# Lipid species in human endometrial cancer cell lines

Endometrial cancer lines from the Cancer Cell Line Encyclopedia were cultured in DMEM or DMEM/F12 with fetal bovine serum, rinsed with cold saline and extracted with isopropanol. A targeted set of lipid species was measured by reversed-phase LC-MS on a triple quadrupole in positive ion mode.

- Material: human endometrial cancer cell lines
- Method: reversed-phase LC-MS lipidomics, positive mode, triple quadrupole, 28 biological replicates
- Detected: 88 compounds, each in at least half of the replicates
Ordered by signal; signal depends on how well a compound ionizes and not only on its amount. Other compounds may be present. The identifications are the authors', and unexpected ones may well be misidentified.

1. PC 34:1
2. PC 32:1
3. PC 36:2
4. PC 34:2
5. SM 34:1;O2
6. PC 36:1
7. SM 40:1;O2
8. PC 36:4
9. PC 32:0
10. SM with a 24:1 acyl chain
11. PC 36:3
12. SM with a 22:1 acyl chain
13. PC 38:5
14. SM 34:2;O2
15. PC 38:4
16. PC 38:6
17. PC 38:2
18. CE 18:1
19. PC 32:2
20. TG 52:2
21. LPC 16:0
22. CE 20:4
23. SM with a 14:0 acyl chain
24. TG 54:3
25. CE 22:6 — seen in 27 of 28
26. LPC 18:0
27. LPC 20:3
28. TG 52:3
29. TG 54:2
30. SM with a 24:0 acyl chain — seen in 21 of 28
31. CE 18:2
32. TG 50:1
33. TG 50:2
34. TG 52:1 — seen in 25 of 28
35. LPC 20:4
36. TG 54:4
37. SM with a 18:1 acyl chain
38. SM with a 18:0 acyl chain
39. LPC 18:1
40. PC 34:3 — seen in 27 of 28
41. TG 56:3
42. TG 56:8 — seen in 25 of 28
43. TG 54:6 — seen in 27 of 28
44. TG 56:6 — seen in 20 of 28
45. CE 16:1
46. PC 40:6 — seen in 25 of 28
47. PC 34:4 — seen in 22 of 28
48. TG 54:5 — seen in 26 of 28
49. TG 56:5 — seen in 23 of 28
50. TG 48:2
51. TG 48:1
52. LPE 18:0
53. CE 20:5 — seen in 27 of 28
54. TG 50:3 — seen in 25 of 28
55. TG 52:4
56. TG 56:4 — seen in 23 of 28
57. CE 20:3
58. CE 16:0
59. TG 56:7 — seen in 22 of 28
60. TG 58:7 — seen in 26 of 28
61. TG 58:6 — seen in 26 of 28
62. TG 54:7 — seen in 21 of 28
63. TG 52:5 — seen in 24 of 28
64. DG 36:1 — seen in 27 of 28
65. DG 34:1
66. TG 56:2 — seen in 24 of 28
67. TG 58:8 — seen in 22 of 28
68. LPE 22:6
69. TG 48:0 — seen in 24 of 28
70. TG 54:1 — seen in 19 of 28
71. DG 34:2
72. TG 46:1 — seen in 18 of 28
73. LPE 18:1
74. LPC 22:6 — seen in 26 of 28
75. CE 18:3 — seen in 27 of 28
76. SM with a 18:2 acyl chain — seen in 23 of 28
77. CE 18:0 — seen in 26 of 28
78. TG 50:0 — seen in 17 of 28
79. TG 46:0 — seen in 16 of 28
80. DG 36:2 — seen in 20 of 28
81. TG 46:2 — seen in 14 of 28
82. LPE 20:4 — seen in 25 of 28
83. LPE 16:0
84. LPC 16:1 — seen in 27 of 28
85. CE 14:0
86. TG 48:3 — seen in 16 of 28
87. LPC 14:0 — seen in 22 of 28
88. LPC 18:2 — seen in 21 of 28

Phosphatidylcholines and sphingomyelins dominate the upper ranks, in line with their role as the bulk of cell membranes. The leading cholesteryl esters, with CE 18:1 highest, rank alongside or ahead of the top triacylglycerols. Positive-mode intensities depend on ionization, so cross-class ranks are approximate.